## Rattus norvegicus Rbm7 RNA binding motif protein 7

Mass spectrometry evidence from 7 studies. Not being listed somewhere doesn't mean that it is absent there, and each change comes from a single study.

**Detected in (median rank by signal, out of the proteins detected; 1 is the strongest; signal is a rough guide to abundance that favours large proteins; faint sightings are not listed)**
  heart primordium: #2700 of 7200 (1 study)
  R28 cells: #2200 of 4200 (1 study)
  primitive heart tube: #3200 of 7100 (1 study)
  NR8383 cells: #3200 of 6000 (1 study)
  atrial cardiomyocytes: #2900 of 4400 (1 study)
  INS-1 cells: #3400 of 5000 (1 study)
  INS-1E cells: #6300 of 10000 (1 study)

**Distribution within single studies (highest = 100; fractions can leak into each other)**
  fractions of INS-1E cells: nucleus 100, membranes 33, whole 22, cytoplasm 8

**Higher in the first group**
  7-day myotubes vs undifferentiated myoblasts, in membrane-enriched fraction of rat L6 myoblast cell line differentiated into myotubes: 1.7× (n=3)

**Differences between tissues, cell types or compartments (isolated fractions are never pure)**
  nucleus vs total lysate, in Rattus norvegicus INS-1E cells: 4.3× higher (n=3)